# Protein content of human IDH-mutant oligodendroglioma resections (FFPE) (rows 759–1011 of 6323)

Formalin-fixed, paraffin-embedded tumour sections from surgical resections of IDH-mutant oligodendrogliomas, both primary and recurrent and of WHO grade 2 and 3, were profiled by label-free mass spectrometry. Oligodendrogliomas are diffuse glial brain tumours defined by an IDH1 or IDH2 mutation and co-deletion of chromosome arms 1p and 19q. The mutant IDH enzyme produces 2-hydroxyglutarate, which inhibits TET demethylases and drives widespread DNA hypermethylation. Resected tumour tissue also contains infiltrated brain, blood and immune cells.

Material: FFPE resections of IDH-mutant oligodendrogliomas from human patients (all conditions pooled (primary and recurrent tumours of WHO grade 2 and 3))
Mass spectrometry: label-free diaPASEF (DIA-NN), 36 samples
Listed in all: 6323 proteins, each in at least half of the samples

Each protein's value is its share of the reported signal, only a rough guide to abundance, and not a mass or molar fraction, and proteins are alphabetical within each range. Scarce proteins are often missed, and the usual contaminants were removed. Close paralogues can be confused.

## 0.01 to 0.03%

| gene name | protein |
| --- | --- |
| ABHD10 | Palmitoyl-protein thioesterase ABHD10, mitochondrial |
| ACO1 | Cytoplasmic aconitate hydratase |
| ACOT7 | Cytosolic acyl coenzyme A thioester hydrolase |
| ACSL6 | Long-chain-fatty-acid--CoA ligase 6 |
| ACTR2 | Actin-related protein 2 |
| ACTR3 | Actin-related protein 3 |
| ACYP2 | Acylphosphatase-2 |
| ADAP1 | Arf-GAP with dual PH domain-containing protein 1 |
| ADD2 | Beta-adducin |
| ADGRG1 | Adhesion G-protein coupled receptor G1 |
| ADRM1 | Proteasomal ubiquitin receptor ADRM1 |
| AKR7A2 | Aflatoxin B1 aldehyde reductase member 2 |
| ALDH1L2 | Mitochondrial 10-formyltetrahydrofolate dehydrogenase |
| ALDH4A1 | Delta-1-pyrroline-5-carboxylate dehydrogenase, mitochondrial |
| AMER2 | APC membrane recruitment protein 2 |
| ANP32B | Acidic leucine-rich nuclear phosphoprotein 32 family member B |
| ANXA2 | Annexin A2 |
| AP1M1 | AP-1 complex subunit mu-1 |
| APMAP | Adipocyte plasma membrane-associated protein |
| APP | Amyloid-beta precursor protein |
| ARCN1 | Coatomer subunit delta |
| ARHGAP1 | Rho GTPase-activating protein 1 |
| ATL1 | Atlastin-1 |
| ATP1B2 | Sodium/potassium-transporting ATPase subunit beta-2 |
| ATP2B1 | Plasma membrane calcium-transporting ATPase 1 |
| ATP2B2 | Plasma membrane calcium-transporting ATPase 2 |
| ATP5F1E/ATP5F1EP2 | ATP synthase F(1) complex subunit epsilon, mitochondrial |
| ATP6V0A1 | V-type proton ATPase 116 kDa subunit a 1 |
| ATP6V0D1 | V-type proton ATPase subunit d 1 |
| ATP6V1D | V-type proton ATPase subunit D |
| ATP6V1H | V-type proton ATPase subunit H |
| ATP9A | Probable phospholipid-transporting ATPase IIA |
| ATXN10 | Ataxin-10 |
| BTBD17 | BTB/POZ domain-containing protein 17 |
| C11orf54 | Ester hydrolase C11orf54 |
| CAMK2G | Calcium/calmodulin-dependent protein kinase type II subunit gamma |
| CEND1 | Cell cycle exit and neuronal differentiation protein 1 |
| CHCHD3 | MICOS complex subunit MIC19 |
| CKAP4 | Cytoskeleton-associated protein 4 |
| CMBL | Carboxymethylenebutenolidase homolog |
| CMPK1 | UMP-CMP kinase |
| COPA | Coatomer subunit alpha |
| COPS2 | COP9 signalosome complex subunit 2 |
| CORO1B | Coronin-1B |
| COX7A2 | Cytochrome c oxidase subunit 7A2, mitochondrial |
| CPLX2 | Complexin-2 |
| CRYL1 | Lambda-crystallin homolog |
| CSNK2A1 | Casein kinase II subunit alpha |
| CTNNA1 | Catenin alpha-1 |
| CTSB | Cathepsin B |
| CTSG | Cathepsin G |
| CTTN | Src substrate cortactin |
| CUL3 | Cullin-3 |
| CUL4B | Cullin-4B |
| CYB5B | Cytochrome b5 type B |
| CYFIP2 | Cytoplasmic FMR1-interacting protein 2 |
| DCTN2 | Dynactin subunit 2 |
| DCX | Neuronal migration protein doublecortin |
| DDB1 | DNA damage-binding protein 1 |
| DDOST | Dolichyl-diphosphooligosaccharide--protein glycosyltransferase 48 kDa subunit |
| DIABLO | Diablo IAP-binding mitochondrial protein |
| DNAJB1 | DnaJ homolog subfamily B member 1 |
| DNM2 | Dynamin-2 |
| DNPEP | Aspartyl aminopeptidase |
| DPYSL5 | Dihydropyrimidinase-related protein 5 |
| DTD1 | D-aminoacyl-tRNA deacylase 1 |
| DYNLL1 | Dynein light chain 1, cytoplasmic |
| ECHS1 | Enoyl-CoA hydratase, mitochondrial |
| EIF4A3 | Eukaryotic initiation factor 4A-III |
| EIF5A | Eukaryotic translation initiation factor 5A-1 |
| ELANE | Neutrophil elastase |
| ELOB | Elongin-B |
| EMD | Emerin |
| EPB41L1 | Band 4.1-like protein 1 |
| EPHX1 | Epoxide hydrolase 1 |
| EPRS1 | Bifunctional glutamate/proline--tRNA ligase |
| ESYT1 | Extended synaptotagmin-1 |
| ETF1 | Eukaryotic peptide chain release factor subunit 1 |
| EXOC2 | Exocyst complex component 2 |
| FAM120C | Constitutive coactivator of PPAR-gamma-like protein 2 |
| FBLL1 | RNA 2'-O-methyltransferase FBLL1 |
| FBXO2 | F-box only protein 2 |
| FDXR | NADPH:adrenodoxin oxidoreductase, mitochondrial |
| FKBP4 | Peptidyl-prolyl cis-trans isomerase FKBP4 |
| FLOT2 | Flotillin-2 |
| FYN | Tyrosine-protein kinase Fyn |
| GALK1 | Galactokinase |
| GAR1 | H/ACA ribonucleoprotein complex subunit 1 |
| GART | Trifunctional purine biosynthetic protein adenosine-3 |
| GATD1 | Glutamine amidotransferase-like class 1 domain-containing protein 1 |
| GDAP1 | Ganglioside-induced differentiation-associated protein 1 |
| GNAI1 | Guanine nucleotide-binding protein G(i) subunit alpha-1 |
| GNAI3 | Guanine nucleotide-binding protein G(i) subunit alpha-3 |
| GNG2 | Guanine nucleotide-binding protein G(I)/G(S)/G(O) subunit gamma-2 |
| GRHPR | Glyoxylate reductase/hydroxypyruvate reductase |
| GSTK1 | Glutathione S-transferase kappa 1 |
| GSTM3 | Glutathione S-transferase Mu 3 |
| H1-10 | Histone H1.10 |
| H2AZ2 | Histone H2A.V |
| H2BC1 | Histone H2B type 1-A |
| HDGF | Hepatoma-derived growth factor |
| HDGFL2 | Hepatoma-derived growth factor-related protein 2 |
| HDHD2 | Haloacid dehalogenase-like hydrolase domain-containing protein 2 |
| HMGA1 | High mobility group protein HMG-I/HMG-Y |
| HMGB2 | High mobility group protein B2 |
| HNRNPDL | Heterogeneous nuclear ribonucleoprotein D-like |
| HPRT1 | Hypoxanthine-guanine phosphoribosyltransferase |
| HSD17B4 | Peroxisomal multifunctional enzyme type 2 |
| HUWE1 | E3 ubiquitin-protein ligase HUWE1 |
| IDH3G | Isocitrate dehydrogenase [NAD] subunit gamma, mitochondrial |
| IGKV4-1 | Immunoglobulin kappa variable 4-1 |
| IST1 | IST1 homolog |
| KCTD12 | BTB/POZ domain-containing protein KCTD12 |
| KIF1A | Kinesin-like protein KIF1A |
| KIF5C | Kinesin heavy chain isoform 5C |
| LAMTOR3 | Ragulator complex protein LAMTOR3 |
| LRPPRC | Leucine-rich PPR motif-containing protein, mitochondrial |
| LSM2 | U6 snRNA-associated Sm-like protein LSm2 |
| MAG | Myelin-associated glycoprotein |
| MAGOH/MAGOHB | Protein mago nashi homolog |
| MAOA | Amine oxidase [flavin-containing] A |
| MAP1A | Microtubule-associated protein 1A |
| MAPRE1 | Microtubule-associated protein RP/EB family member 1 |
| MAT2B | Methionine adenosyltransferase 2 subunit beta |
| ME2 | NAD-dependent malic enzyme, mitochondrial |
| MPC2 | Mitochondrial pyruvate carrier 2 |
| MPO | Myeloperoxidase |
| MRPL40 | Large ribosomal subunit protein mL40 |
| MRPS34 | Small ribosomal subunit protein mS34 |
| MYG1 | MYG1 exonuclease |
| MYH10 | Myosin-10 |
| MYH14 | Myosin-14 |
| NAXE | NAD(P)H-hydrate epimerase |
| NDUFA4 | Cytochrome c oxidase subunit NDUFA4 |
| NDUFB10 | NADH dehydrogenase [ubiquinone] 1 beta subcomplex subunit 10 |
| NDUFB4 | NADH dehydrogenase [ubiquinone] 1 beta subcomplex subunit 4 |
| NHERF1 | Na(+)/H(+) exchange regulatory cofactor NHE-RF1 |
| NIPSNAP1 | Protein NipSnap homolog 1 |
| NQO1 | NAD(P)H dehydrogenase [quinone] 1 |
| NRCAM | Neuronal cell adhesion molecule |
| NT5C | 5'(3')-deoxyribonucleotidase, cytosolic type |
| NTM | Neurotrimin |
| NUDT21 | Cleavage and polyadenylation specificity factor subunit 5 |
| OLA1 | Obg-like ATPase 1 |
| OMG | Oligodendrocyte-myelin glycoprotein |
| PACSIN1 | Protein kinase C and casein kinase substrate in neurons protein 1 |
| PAFAH1B3 | Platelet-activating factor acetylhydrolase IB subunit alpha1 |
| PCCB | Propionyl-CoA carboxylase beta chain, mitochondrial |
| PDXK | Pyridoxal kinase |
| PDXP | Chronophin |
| PGM3 | Phosphoacetylglucosamine mutase |
| PGRMC2 | Membrane-associated progesterone receptor component 2 |
| PIN1 | Peptidyl-prolyl cis-trans isomerase NIMA-interacting 1 |
| PIP4K2A | Phosphatidylinositol 5-phosphate 4-kinase type-2 alpha |
| PLG | Plasminogen |
| PMP2 | Myelin P2 protein |
| PPME1 | Protein phosphatase methylesterase 1 |
| PRCP | Lysosomal Pro-X carboxypeptidase |
| PRDX4 | Peroxiredoxin-4 |
| PREP | Prolyl endopeptidase |
| PRKACA | cAMP-dependent protein kinase catalytic subunit alpha |
| PRKAR2A | cAMP-dependent protein kinase type II-alpha regulatory subunit |
| PRKCSH | Glucosidase 2 subunit beta |
| PRNP | Major prion protein |
| PRPF8 | Pre-mRNA-processing-splicing factor 8 |
| PRPS1 | Ribose-phosphate pyrophosphokinase 1 |
| PRXL2A | Peroxiredoxin-like 2A |
| PSMA4 | Proteasome subunit alpha type-4 |
| PSMB1 | Proteasome subunit beta type-1 |
| PSMB3 | Proteasome subunit beta type-3 |
| PSMD2 | 26S proteasome non-ATPase regulatory subunit 2 |
| PSMD3 | 26S proteasome non-ATPase regulatory subunit 3 |
| PSME2 | Proteasome activator complex subunit 2 |
| PTGR1 | Prostaglandin reductase 1 |
| PTPN11 | Tyrosine-protein phosphatase non-receptor type 11 |
| RAB15 | Ras-related protein Rab-15 |
| RAB21 | Ras-related protein Rab-21 |
| RAB31 | Ras-related protein Rab-31 |
| RABL6 | Rab-like protein 6 |
| RAD23B | UV excision repair protein RAD23 homolog B |
| RAP2B | Ras-related protein Rap-2b |
| RIC8A | Chaperone Ric-8A |
| RNPEP | Aminopeptidase B |
| RPL11 | Large ribosomal subunit protein uL5 |
| RPL14 | Large ribosomal subunit protein eL14 |
| RPL17 | Large ribosomal subunit protein uL22 |
| RPL18A | Large ribosomal subunit protein eL20 |
| RPL28 | Large ribosomal subunit protein eL28 |
| RPS15 | Small ribosomal subunit protein uS19 |
| RPS17 | Small ribosomal subunit protein eS17 |
| RPS2 | Small ribosomal subunit protein uS5 |
| RPS25 | Small ribosomal subunit protein eS25 |
| RPS27 | Small ribosomal subunit protein eS27 |
| RPS8 | Small ribosomal subunit protein eS8 |
| RSU1 | Ras suppressor protein 1 |
| RTN1 | Reticulon-1 |
| RTRAF | RNA transcription, translation and transport factor protein |
| RUVBL2 | RuvB-like 2 |
| S100A6 | Protein S100-A6 |
| S100A9 | Protein S100-A9 |
| SACM1L | Phosphatidylinositol-3-phosphatase SAC1 |
| SBF1 | Myotubularin-related protein 5 |
| SDHA | Succinate dehydrogenase [ubiquinone] flavoprotein subunit, mitochondrial |
| SEC24C | Protein transport protein Sec24C |
| SET | Protein SET |
| SFXN3 | Sideroflexin-3 |
| SH3BGRL | Adapter SH3BGRL |
| SIRT2 | NAD-dependent protein deacetylase sirtuin-2 |
| SLC2A3 | Solute carrier family 2, facilitated glucose transporter member 3 |
| SNAP25 | Synaptosomal-associated protein 25 |
| SNRPD1 | Small nuclear ribonucleoprotein Sm D1 |
| SNX4 | Sorting nexin-4 |
| SORD | Sorbitol dehydrogenase |
| SRSF6 | Serine/arginine-rich splicing factor 6 |
| SRSF7 | Serine/arginine-rich splicing factor 7 |
| SSB | Lupus La protein |
| STX1A | Syntaxin-1A |
| STX1B | Syntaxin-1B |
| STX7 | Syntaxin-7 |
| SUCLA2 | Succinate--CoA ligase [ADP-forming] subunit beta, mitochondrial |
| SUOX | Sulfite oxidase, mitochondrial |
| SV2A | Synaptic vesicle glycoprotein 2A |
| SYNGR1 | Synaptogyrin-1 |
| SYNJ1 | Synaptojanin-1 |
| TAGLN3 | Transgelin-3 |
| TBCB | Tubulin-folding cofactor B |
| TFAM | Transcription factor A, mitochondrial |
| TFRC | Transferrin receptor protein 1 |
| THOP1 | Thimet oligopeptidase |
| TK2 | Thymidine kinase 2, mitochondrial |
| TMED10 | Transmembrane emp24 domain-containing protein 10 |
| TMEM33 | Transmembrane protein 33 |
| TMPO | Lamina-associated polypeptide 2, isoform alpha |
| TNC | Tenascin |
| TNPO1 | Transportin-1 |
| TOR1AIP1 | Torsin-1A-interacting protein 1 |
| TPM1 | Tropomyosin alpha-1 chain |
| TPM3 | Tropomyosin alpha-3 chain |
| TRA2B | Transformer-2 protein homolog beta |
| TSN | Translin |
| TTLL12 | Tubulin--tyrosine ligase-like protein 12 |
| TUBAL3 | Tubulin alpha chain-like 3 |
| TXNDC5 | Thioredoxin domain-containing protein 5 |
| UBE2V2 | Ubiquitin-conjugating enzyme E2 variant 2 |
| UBR4 | E3 ubiquitin-protein ligase UBR4 |
| UQCRB | Cytochrome b-c1 complex subunit 7 |
| USP14 | Ubiquitin carboxyl-terminal hydrolase 14 |
| USP9X | Ubiquitin carboxyl-terminal hydrolase 9X |
| VPS26B | Vacuolar protein sorting-associated protein 26B |
| VPS29 | Vacuolar protein sorting-associated protein 29 |
| VPS51 | Vacuolar protein sorting-associated protein 51 homolog |
| Y-FGCZCont00347 | P01966 SWISS-PROT:P01966 (Bos taurus) Hemoglobin subunit alpha |
| YARS1 | Tyrosine--tRNA ligase, cytoplasmic |